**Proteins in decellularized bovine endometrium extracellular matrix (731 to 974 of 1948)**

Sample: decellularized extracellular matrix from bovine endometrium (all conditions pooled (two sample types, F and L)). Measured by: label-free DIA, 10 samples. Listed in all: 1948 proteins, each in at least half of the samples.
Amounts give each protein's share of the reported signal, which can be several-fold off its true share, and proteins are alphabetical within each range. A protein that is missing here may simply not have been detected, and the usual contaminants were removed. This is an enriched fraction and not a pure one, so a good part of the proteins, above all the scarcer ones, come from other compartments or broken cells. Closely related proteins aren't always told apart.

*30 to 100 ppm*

| gene | protein |
| --- | --- |
| A0A3Q1MHP4 | Uncharacterized protein |
| A0A6B9SEE4 | Ig lamda chain variable region |
| A0A6B9SEF7 | Ig lamda chain variable region |
| A1BG | Alpha-1B-glycoprotein |
| ABHD11 | sn-1-specific diacylglycerol lipase ABHD11 |
| ACTL6A | ACTL6A protein |
| ACTR3 | Actin-related protein 3 |
| ADGRE5 | Adhesion G protein-coupled receptor E5 |
| ADIPOQ | Adiponectin |
| AIMP1 | Aminoacyl tRNA synthetase complex interacting multifunctional protein 1 |
| AK2 | Adenylate kinase 2, mitochondrial |
| AKAP12 | A-kinase anchoring protein 12 |
| AKR7A2 | Aldo-keto reductase family 7 member A2 |
| ALDH18A1 | Delta-1-pyrroline-5-carboxylate synthase |
| ALDH6A1 | Methylmalonate-semialdehyde/malonate-semialdehyde dehydrogenase [acylating], mitochondrial |
| ALPL | Alkaline phosphatase, tissue-nonspecific isozyme |
| ALYREF | THO complex subunit 4 |
| ANGPTL2 | Angiopoietin like 2 |
| ANXA11 | Annexin A11 |
| AOC3 | Amine oxidase [copper-containing] 3 |
| AP2A1 | AP-2 complex subunit alpha |
| ARHGDIA | Rho GDP-dissociation inhibitor 1 |
| ASH2L | ASH2 like, histone lysine methyltransferase complex subunit |
| ATP5F1C | ATP synthase F(1) complex subunit gamma, mitochondrial |
| ATP5F1D | ATP synthase F(1) complex subunit delta, mitochondrial |
| ATP5PO | ATP synthase peripheral stalk subunit OSCP, mitochondrial |
| ATP6V0D1 | V-type proton ATPase subunit d 1 |
| BACC1 | BPTF-associated chromatin complex component 1 |
| BAG6 | BCL2-associated athanogene 6 |
| BCKDHA | 2-oxoisovalerate dehydrogenase subunit alpha, mitochondrial |
| BPHL | Biphenyl hydrolase like |
| BTF3L4 | Transcription factor BTF3 homolog 4 |
| C11HXORF26 | Polysaccharide biosynthesis domain containing 1 |
| C4A | Complement component 4A |
| C4BPA | C4b-binding protein alpha chain |
| C5 | Complement component 5 |
| CACYBP | Calcyclin-binding protein |
| CAD | CAD protein |
| CALD1 | Non-muscle caldesmon |
| CAMK2B | Calcium/calmodulin-dependent protein kinase type II subunit beta |
| CAV1 | Caveolin-1 |
| CCDC6 | Coiled-coil domain containing 6 |
| CD2BP2 | CD2 cytoplasmic tail binding protein 2 |
| CELF1 | CUGBP Elav-like family member 1 |
| CFDP2 | Craniofacial development protein 2 |
| CGN | Cingulin |
| CHD4 | DNA helicase |
| CHP1 | Calcineurin B homologous protein 1 |
| CLTC | Clathrin heavy chain 1 |
| COL2A1 | Collagen alpha-1(II) chain |
| COL4A6 | Collagen type IV alpha 6 chain |
| COPA | Coatomer subunit alpha |
| COPS4 | COP9 signalosome complex subunit 4 |
| CORO1C | Coronin |
| COX6B1 | Cytochrome c oxidase subunit 6B1 |
| CPSF4 | Cleavage and polyadenylation specificity factor subunit 4 |
| CRIP2 | Cysteine-rich protein 2 |
| CRYZ | Zeta-crystallin |
| CS | Citrate synthase, mitochondrial |
| CSNK2A1 | Casein kinase II subunit alpha |
| CSRP1 | Cysteine and glycine-rich protein 1 |
| CSRP2 | Cysteine and glycine-rich protein 2 |
| CTNNB1 | Catenin beta-1 |
| CTNND1 | Catenin delta 1 |
| CTSB | Cathepsin B |
| CUTC | Copper homeostasis protein cutC homolog |
| DBNL | Drebrin-like protein |
| DCTN1 | Dynactin subunit 1 |
| DCXR | L-xylulose reductase |
| DDB1 | DNA damage-binding protein 1 |
| DDX19A | ATP-dependent RNA helicase DDX19A |
| DECR1 | 2,4-dienoyl-CoA reductase 1 |
| DHX15 | RNA helicase |
| DNAAF10 | Dynein axonemal assembly factor 10 |
| DNAJA1 | DnaJ homolog subfamily A member 1 |
| DNAJB1 | DnaJ homolog subfamily B member 1 |
| DNPEP | Aspartyl aminopeptidase |
| DSTN | Destrin |
| DYNC1H1 | Dynein cytoplasmic 1 heavy chain 1 |
| DYNLL1 | Dynein light chain 1, cytoplasmic |
| ECH1 | Enoyl-CoA hydratase 1 |
| ECI2 | Enoyl-CoA delta isomerase 2 |
| EEF1G | Elongation factor 1-gamma |
| EFTUD2 | 116 kDa U5 small nuclear ribonucleoprotein component |
| EHD1 | EH domain-containing protein 1 |
| EIF3F | Eukaryotic translation initiation factor 3 subunit F |
| EIF3K | Eukaryotic translation initiation factor 3 subunit K |
| EIF4A3 | Eukaryotic initiation factor 4A-III |
| EIF4B | Eukaryotic translation initiation factor 4B |
| EIF6 | eIF6 protein |
| EMILIN2 | Elastin microfibril interfacer 2 |
| ETFA | Electron transfer flavoprotein subunit alpha, mitochondrial |
| EXOSC2 | Exosome complex component RRP4 |
| FAM98B | Family with sequence similarity 98 member B |
| FARSA | Phenylalanine--tRNA ligase alpha subunit |
| FAU | Small ribosomal subunit protein eS30 |
| FBL | FBL protein |
| FH | Fumarate hydratase, mitochondrial |
| FUBP3 | FUBP3 protein |
| FXR1 | RNA-binding protein FXR1 |
| GAS7 | Growth arrest specific 7 |
| GET3 | ATPase GET3 |
| GNB4 | G protein subunit beta 4 |
| GPSM1 | G protein signaling modulator 1 |
| GPX4 | Phospholipid hydroperoxide glutathione peroxidase |
| HADHB | Trifunctional enzyme subunit beta, mitochondrial |
| HDAC1 | Histone deacetylase 1 |
| HDAC3 | Histone deacetylase 3 |
| HDLBP | High density lipoprotein binding protein |
| HGS | Hepatocyte growth factor-regulated tyrosine kinase substrate |
| HNRNPUL1 | Heteroous nuclear ribonucleoprotein U like 1 |
| HRMT1L2 | Protein arginine methyltransferase 1 |
| HSD17B8 | Hydroxysteroid 17-beta dehydrogenase 8 |
| HSPA4 | Heat shock 70 kDa protein 4 |
| HSPB8 | Heat shock protein beta-8 |
| HTRA2 | Serine protease HTRA2, mitochondrial |
| HYOU1 | Hypoxia up-regulated 1 |
| IDH3A | Isocitrate dehydrogenase [NAD] subunit alpha, mitochondrial |
| IFT22 | Intraflagellar transport protein 22 homolog |
| IGFBP7 | IGFBP7 protein |
| ILF2 | Interleukin enhancer binding factor 2 |
| ILKAP | Integrin-linked kinase-associated serine/threonine phosphatase 2C |
| ITGA1 | Integrin subunit alpha 1 |
| ITGA5 | Integrin alpha-5 |
| ITIH5 | Inter-alpha-trypsin inhibitor heavy chain H5 |
| KCTD12 | Potassium channel tetramerization domain containing 12 |
| KIF13B | Kinesin family member 13B |
| LAMP2 | Lysosomal-associated membrane protein 2 |
| LDHB | L-lactate dehydrogenase B chain |
| LIMS1 | LIM and senescent cell antigen-like-containing domain protein |
| LMO4 | LIM domain transcription factor LMO4 |
| LOC100848132 | Peptidase S1 domain-containing protein |
| LOC515358 | Malignant T-cell-amplified sequence |
| LOXL1 | Lysyl oxidase homolog 1 |
| MAD1L1 | MAD1L1 protein |
| MAT2A | S-adenosylmethionine synthase |
| MCAM | Melanoma cell adhesion molecule |
| MED22 | Mediator of RNA polymerase II transcription subunit 22 |
| MKRN2 | Probable E3 ubiquitin-protein ligase makorin-2 |
| MPO | MPO protein |
| MTHFD1 | C-1-tetrahydrofolate synthase, cytoplasmic |
| NCOA5 | Nuclear receptor coactivator 5 |
| NDRG1 | Protein NDRG1 |
| NDUFA10 | NADH dehydrogenase [ubiquinone] 1 alpha subcomplex subunit 10, mitochondrial |
| NDUFB10 | NADH dehydrogenase [ubiquinone] 1 beta subcomplex subunit 10 |
| NDUFS3 | NADH dehydrogenase [ubiquinone] iron-sulfur protein 3, mitochondrial |
| NFYC | Nuclear transcription factor Y subunit gamma |
| NIPSNAP1 | Nipsnap homolog 1 |
| NME7 | Nucleoside diphosphate kinase homolog 7 |
| NSFL1C | NSFL1 cofactor p47 |
| ORM1 | Alpha-1-acid glycoprotein |
| P3H1 | Procollagen-proline 3-dioxygenase |
| PACSIN2 | Protein kinase C and casein kinase substrate in neurons 2 |
| PAFAH1B3 | Platelet-activating factor acetylhydrolase IB subunit alpha1 |
| PALLD | Palladin, cytoskeletal associated protein |
| PBXIP1 | Pre-B-cell leukemia transcription factor-interacting protein 1 |
| PCMT1 | Protein-L-isoaspartate(D-aspartate) O-methyltransferase |
| PCNA | Proliferating cell nuclear antigen |
| PDCD6IP | Programmed cell death 6 interacting protein |
| PDHA1 | Pyruvate dehydrogenase E1 component subunit alpha, somatic form, mitochondrial |
| PFDN4 | Prefoldin subunit 4 |
| PFN1 | Profilin-1 |
| PFN2 | Profilin-2 |
| PGLYRP1 | Peptidoglycan recognition protein 1 |
| PGM5 | PGM5 protein |
| PGR | Progesterone receptor |
| PHB2 | Prohibitin-2 |
| PHGDH | D-3-phosphoglycerate dehydrogenase |
| PLBD1 | Phospholipase B-like 1 |
| PPP1CA | Serine/threonine-protein phosphatase PP1-alpha catalytic subunit |
| PRDX6 | Peroxiredoxin-6 |
| PRKAR2B | cAMP-dependent protein kinase type II-beta regulatory subunit |
| PRPF38A | Pre-mRNA-splicing factor 38A |
| PRPH | Peripherin |
| PSMA2 | Proteasome subunit alpha type-2 |
| PSMB10 | Proteasome subunit beta type-10 |
| PSMC1 | Proteasome (Prosome, macropain) 26S subunit, ATPase, 1 |
| PSME3 | Proteasome activator subunit 3 |
| PSPC1 | Paraspeckle component 1 |
| RAC1 | Ras-related C3 botulinum toxin substrate 1 |
| RAD21 | Double-strand-break repair protein rad21 homolog |
| RAD23B | UV excision repair protein RAD23 homolog B |
| RAD50 | RAD50 double strand break repair protein |
| RALY | RALY protein |
| RBMX | RNA-binding motif protein, X chromosome |
| RELA | NF-kappaB transcription factor p65 subunit |
| RPA1 | Replication protein A subunit |
| RPL10 | Large ribosomal subunit protein uL16 |
| RPL22 | Ribosomal protein L22 |
| RPL27A | Large ribosomal subunit protein uL15 |
| RPL3 | Large ribosomal subunit protein uL3 |
| RPL31 | Large ribosomal subunit protein eL31 |
| RPL7 | Large ribosomal subunit protein uL30 |
| RPS14 | Ribosomal protein S14 |
| RPS17 | Small ribosomal subunit protein eS17 |
| RPS2 | Small ribosomal subunit protein uS5 |
| RPS3A | Small ribosomal subunit protein eS1 |
| RSU1 | Ras suppressor protein 1 |
| RTRAF | RNA transcription, translation and transport factor protein |
| S100A10 | Protein S100-A10 |
| SAMHD1 | Deoxynucleoside triphosphate triphosphohydrolase SAMHD1 |
| SF1 | Splicing factor 1 |
| SF3A3 | Splicing factor 3a subunit 3 |
| SH3BGRL3 | SH3 domain-binding glutamic acid-rich-like protein 3 |
| SHMT2 | Serine hydroxymethyltransferase, mitochondrial |
| SLK | Non-specific serine/threonine protein kinase |
| SMARCC2 | SWI/SNF related, matrix associated, actin dependent regulator of chromatin subfamily c member 2 |
| SMARCE1 | SMARCE1 protein |
| SMC1A | Structural maintenance of chromosomes protein 1A |
| SMC3 | Structural maintenance of chromosomes protein 3 |
| SNX3 | Sorting nexin-3 |
| SRI | Sorcin |
| SRRT | Serrate RNA effector molecule homolog |
| SRSF9 | SFRS9 protein |
| SSBP1 | Single-stranded DNA-binding protein, mitochondrial |
| SSR4 | Translocon-associated protein subunit delta |
| STRN3 | Striatin-3 |
| SULT1A1 | Sulfotransferase 1A1 |
| SUN2 | Sad1 and UNC84 domain containing 2 |
| SYNPO2 | SYNPO2 protein |
| THBS1 | Thrombospondin-1 |
| THRAP3 | Thyroid hormone receptor associated protein 3 |
| TIAL1 | TIA1 cytotoxic granule associated RNA binding protein like 1 |
| TIMM13 | Mitochondrial import inner membrane translocase subunit |
| TJP1 | Tight junction protein 1 |
| TNKS1BP1 | Tankyrase 1 binding protein 1 |
| TOLLIP | Toll-interacting protein |
| TOM1 | Target of myb1 membrane trafficking protein |
| TOMM22 | Mitochondrial import receptor subunit TOM22 homolog |
| TRIM25 | Tripartite motif containing 25 |
| TRMT61A | tRNA (adenine(58)-N(1))-methyltransferase catalytic subunit TRMT61A |
| TUBG1/TUBG2 | Tubulin gamma-1 chain |
| TXN | Thioredoxin |
| UBE2M | NEDD8-conjugating enzyme Ubc12 |
| UQCRB | Cytochrome b-c1 complex subunit 7 |
| USO1 | General vesicular transport factor p115 |
| USP4 | Ubiquitin carboxyl-terminal hydrolase 4 |
| WDR77 | Methylosome protein WDR77 |
| WDR82 | WD repeat domain 82 |
| YAP1 | Yes1 associated transcriptional regulator |
| YES1 | Tyrosine-protein kinase |
| YWHAH | 14-3-3 protein eta |
| ZFP36L1 | ZFP36 ring finger protein like 1 |
| ZYX | Zyxin |